# Schizosaccharomyces pombe aah1 (Alpha-amylase 1)

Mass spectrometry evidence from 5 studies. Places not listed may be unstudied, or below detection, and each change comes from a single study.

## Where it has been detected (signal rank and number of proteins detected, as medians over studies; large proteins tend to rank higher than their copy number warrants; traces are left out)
  cultured cells	no. 1100 of 2400 (4 studies, 790 to 1700)

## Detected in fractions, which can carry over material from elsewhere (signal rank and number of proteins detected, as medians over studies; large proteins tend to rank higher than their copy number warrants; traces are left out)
  cultured cells, culture medium	no. 110 of 2800 (1 study)

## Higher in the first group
  fission yeast p41-nmt1:slp1 cells grown in EMM; thiamine (3 h, slp1 repression) vs no thiamine (3 h): 3.6× (n=4)
  fission yeast p41-nmt1:slp1 cells grown in EMM; thiamine (4 h, slp1 repression) vs 0 h: 4.5× (n=4)
  fission yeast p41-nmt1:slp1 cells grown in EMM; thiamine (5 h, slp1 repression) vs 0 h: 4.6× (n=4)
  fission yeast p41-nmt1:slp1 cells grown in EMM; thiamine (6 h, slp1 repression) vs 0 h: 4.1× (n=4)
  culture medium of Schizosaccharomyces pombe cells grown in defined synthetic medium for 12 h; phosphate starvation for 12 h vs phosphate-replete medium: 4.2× (n=3)